**Oryctolagus cuniculus RAB2A, Ras-related protein Rab-2A**

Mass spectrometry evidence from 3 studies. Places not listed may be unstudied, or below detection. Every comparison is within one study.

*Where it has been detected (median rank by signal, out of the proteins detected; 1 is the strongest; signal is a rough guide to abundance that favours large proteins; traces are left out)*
- heart left ventricle; rank 800 of 4300 (1 study)
- seminal plasma; rank 270 of 460 (1 study)
- liver (Oryctolagus cuniculus with Rabbit haemorrhagic disease virus); rank 830 of 1200 (1 study)